## Homo sapiens N4BP3 (NEDD4-binding protein 3)

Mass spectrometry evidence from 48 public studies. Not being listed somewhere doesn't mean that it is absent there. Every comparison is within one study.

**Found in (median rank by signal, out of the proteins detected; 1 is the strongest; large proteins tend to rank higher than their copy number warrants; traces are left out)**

- germinal vesicle oocytes  #2900 of 6000 (1 study)
- cardiac endothelial cells  #3500 of 8400 (1 study)
- RKO cells  #3400 of 7000 (1 study)
- MCF7 cells  #3500 of 7500 (10 studies, middle half 3300 to 4200)
- blood outgrowth endothelial cells  #3800 of 8300 (1 study)
- HT-29 cells  #3500 of 6800 (1 study)
- embryonic stem cells  #3600 of 6900 (3 studies, 3200 to 3600)
- kidney endothelial cells  #3900 of 8500 (1 study)
- HUVEC  #4000 of 8500 (1 study)
- foreskin fibroblasts  #4100 of 9000 (1 study)
- brain endothelial cells  #4000 of 8500 (1 study)
- T-REx-293 cells  #4200 of 8900 (1 study)
- lung endothelial cells  #4200 of 8500 (1 study)
- esophagus  #3600 of 6000 (1 study)
- aortic endothelial cells  #4500 of 8600 (1 study)
- liver endothelial cells  #4600 of 8400 (1 study)
- trophectoderm-like cells  #4800 of 8600 (1 study)
- induced pluripotent stem cells  #4600 of 7900 (8 studies, middle half 4100 to 5300)
- embryoid bodies  #4500 of 7200 (1 study)
- endothelial colony forming cells  #4900 of 8300 (1 study)
- NALM-6 cells  #4900 of 8100 (1 study)
- T47D cells  #4700 of 6900 (1 study)
- OCI-Ly1 cells  #5100 of 7900 (1 study)
- iPSC-derived cardiomyocytes  #6400 of 11000 (1 study)
- BT-20 cells  #5600 of 8100 (1 study)

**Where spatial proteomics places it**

- ribosome  iNeurons

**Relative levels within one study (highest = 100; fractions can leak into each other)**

- breast cancer cell lines 100, ovary cancer cell lines 85, haematopoietic and lymphoid cancer cell lines 66, stomach cancer cell lines 62, down to pleura cancer cell lines 26
- SK-BR-3 cells 100, LCC2 cells 95, MCF7 cells 73, HCC1937 cells 54, down to HCC1569 cells 32
- MCF7 cells 100, HCC1419 cells 43, HCC1143 cells 39, MDA-MB-157 cells 39, down to BT-20 cells 24
- MDA-MB-468 cells 100, HCC1599 cells 96, HCC1937 cells 82, SUM185PE cells 66, down to MDA-MB-231 cells 27
- induced pluripotent stem cells 100, embryoid bodies 59, foreskin fibroblasts 7
- induced pluripotent stem cells 100, RKO cells 46, HT-29 cells 44
- 380 cells 100, NALM-6 cells 89, REH cells 80, MOLT-16 cells 72, down to RPMI-8402 cells 12
- MCF7 cells 100, LPS141 cells 14, K562 cells 10
- fractions of neural stem cells: cytosol 100, whole 83, nucleus 50

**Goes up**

- human MCF7 breast cancer cells; co-culture with MDA-MB-231 cells (24 h, Transwell) vs culture alone: 1.3x (n=3)
- human MCF-7 breast cancer cells; FGF2 (24 h) vs control: quantified only in FGF2 24 h (n=3)
- human SW1222 colorectal cancer cells; hypoxia vs normoxia, both at pH 6.4: 2.6x (n=3)
- human SW1222 colorectal cancer cells; acidic pH 6.4 vs pH 7.4, both in hypoxia: 2.2x (n=3)

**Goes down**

- 10-week cortical organoids differentiated from human induced pluripotent stem cells vs human induced pluripotent stem cells (UCLiOO017-A-1 line); cortical organoids (IDMA medium) vs undifferentiated iPSCs: quantified only in iPSC (n=3)
- embryoid bodies differentiated from human hi12 iPSCs vs human hi12 induced pluripotent stem cells; embryoid bodies vs iPSCs: 1.7x (n=3)
- embryoid bodies differentiated from human HS980 embryonic stem cells vs human HS980 embryonic stem cells; embryoid body differentiation vs undifferentiated stem cells: 1.9x (n=3)
- human HCT-116 colon cancer cells; CB039 (24 h) vs DMSO: 2.5x (n=4)
- human HEK cells with inducible His-tagged AFG3L2; doxycycline-induced AFG3L2 E408Q vs uninduced (DMSO): 1.5x (n=5)
- induced hepatocytes differentiated from human iPSCs in culture vs human induced pluripotent stem cells; induced hepatocytes vs iPSCs, both control: 9.9x (n=5)
- human iPSC-derived cells carrying doxycycline-inducible NGN2, cultured feeder-free; day 14 of neuronal induction vs undifferentiated iPSCs: 3.8x (n=3)
- human induced pluripotent stem cells differentiated into keratinocytes in culture; day 17 of differentiation vs day 0: 2.2x (n=5)
- human induced pluripotent stem cells differentiated into keratinocytes in culture; passage 0 vs day 17 of differentiation: quantified only in Day 17 (n=5)
- human KOLF2.1J iPSCs differentiated into neurons in culture; day 3 of neuronal differentiation vs undifferentiated iPSCs: 9.4x (n=5)
- human KOLF2.1J iPSCs differentiated into neurons in culture; day 10 of neuronal differentiation vs undifferentiated iPSCs: 3.9x (n=5)
- human KOLF2.1J iPSCs differentiated into neurons in culture; day 14 of neuronal differentiation vs undifferentiated iPSCs: 4.5x (n=5)
- human KOLF2.1J iPSCs differentiated into neurons in culture; day 21 of neuronal differentiation vs undifferentiated iPSCs: 2.5x (n=5)
- human NGN3-inducible iPSC-derived neurons (NGN3m line) differentiated in culture; day 1 vs day 0 of doxycycline-induced NGN3 differentiation: quantified only in Day 0 (n=3)
- human NGN3-inducible iPSC-derived neurons (NGN3m line) differentiated in culture; day 3 vs day 0 of doxycycline-induced NGN3 differentiation: quantified only in Day 0 (n=3)
- human NGN3-inducible iPSC-derived neurons (NGN3m line) differentiated in culture; day 5 vs day 0 of doxycycline-induced NGN3 differentiation: quantified only in Day 0 (n=3)
- human Ff-I01 iPSCs differentiated into hepatocyte-like cells in 2D culture; day 11 of differentiation vs day 0 iPSCs: 2.5x (n=3)
- human Ff-I01 iPSCs differentiated into hepatocyte-like cells in 2D culture; day 13 of differentiation vs day 0 iPSCs: 6.5x (n=3)
- human Ff-I01 iPSCs differentiated into hepatocyte-like cells in 2D culture; day 17 of differentiation vs day 0 iPSCs: 13x (n=2)
- human Ff-I01 iPSCs differentiated into hepatocyte-like cells in 2D culture; day 21 of differentiation vs day 0 iPSCs: 12x (n=3)
- human KASUMI-2 acute lymphoblastic leukemia cells; triciribine (24 h) vs DMSO (24 h): 1.3x (n=4)
- human MCF7 breast cancer cells; long-term estrogen-deprived (LTED) vs parental, both serum-starved and unstimulated: 3.2x (n=3)
- human MCF7 breast cancer cells; tamoxifen-resistant (TAMR) vs parental, both serum-starved and unstimulated: 5.8x (n=3)
- human MCF7 breast cancer cells; long-term estrogen-deprived (LTED) cells in their own estrogen-free medium vs parental cells in normal medium: 2.2x (n=3)
- human MCF7 breast cancer cells; tamoxifen-resistant (TAMR) cells with 4-hydroxytamoxifen vs parental cells in normal medium: 2.6x (n=3)
- human MCF7 breast cancer cells; long-term estrogen deprivation vs parental regular medium: 2.7x (n=3)
- human naive pluripotent stem cells differentiated in 2D culture toward trophectoderm; 2% DMSO vs N2B27 medium without DMSO: 2.2x

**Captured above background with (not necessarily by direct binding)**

- GFP-Trap pull-downs from human HEK293 cells overexpressing EGFP-tagged constructs; EGFP-MAST1 truncation mast27 pull-down vs EGFP alone: quantified only in MAST1 trunc 27 (n=3)
- GFP-Trap pull-downs from human HEK293 cells overexpressing EGFP-tagged constructs; EGFP-MAST1 truncation mast116 pull-down vs EGFP alone: quantified only in MAST1 trunc 116 (n=3)
- GFP-Trap pull-downs from human HEK293 cells overexpressing EGFP-tagged constructs; EGFP-MAST1 truncation mast168 pull-down vs EGFP alone: quantified only in MAST1 trunc 168 (n=3)
- RIME pull-downs from human OCI-Ly7 lymphoma cells; anti-PCGF6 pull-down vs rabbit IgG, DMSO-treated cells: quantified only in PCGF6 DMSO (n=4)

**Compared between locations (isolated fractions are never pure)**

- Homo sapiens; fibroblasts vs iPSCs: 14x lower (n=3)
- Homo sapiens; foreskin fibroblasts vs H9 embryonic stem cells: 1.4x lower (n=3)
- Homo sapiens; HT-29 cells vs iPSCs: 2.3x lower (n=3)
- human neural stem cells; nucleus vs whole cell input: 1.7x lower (n=4)
- human neural stem cells; nucleus vs cytosol: 2x lower (n=4)
- Homo sapiens; RKO cells vs iPSCs: 2.2x lower (n=3)

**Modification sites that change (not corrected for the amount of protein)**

- S176 phosphorylation (O15049): human BT-474 cells; 10% serum (10 min) vs untreated: 2x lower (n=4)
- S176 phosphorylation (O15049): human MCF7 breast cancer cells; long-term estrogen-deprived (LTED) vs parental, both serum-starved and unstimulated: 6.6x lower (n=3)
- S176 phosphorylation (O15049): human MCF7 breast cancer cells; tamoxifen-resistant (TAMR) vs parental, both serum-starved and unstimulated: 12x lower (n=3)
- S200 phosphorylation (O15049): human BT-474 cells; 10% serum (10 min) vs untreated: 1.6x higher (n=4)
- S211 phosphorylation (O15049): human MCF7 breast cancer cells; long-term estrogen-deprived (LTED) vs parental, both serum-starved and unstimulated: 8.6x lower (n=3)
- S211 phosphorylation (O15049): human MCF7 breast cancer cells; tamoxifen-resistant (TAMR) vs parental, both serum-starved and unstimulated: 15x lower (n=3)
- S221 phosphorylation (O15049): human MCF7 breast cancer cells; tamoxifen-resistant (TAMR) vs parental, both serum-starved and unstimulated: 8.5x lower (n=3)